# 3-Methylindole

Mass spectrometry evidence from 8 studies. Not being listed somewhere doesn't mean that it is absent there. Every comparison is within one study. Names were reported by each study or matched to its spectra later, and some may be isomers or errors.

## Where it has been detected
• blood serum (Mus musculus)  2 studies
• blood serum (Homo sapiens)  1 study
• feces (Homo sapiens)  1 study
• saliva (Homo sapiens)  1 study
• liver (Macaca fascicularis)  1 study
• hepatic portal vein serum (Macaca fascicularis)  1 study
• kidney (Mus musculus)  1 study
• blood plasma (Mus musculus)  1 study
• extensor digitorum longus muscle (Mus musculus)  1 study
• soleus muscle (Mus musculus)  1 study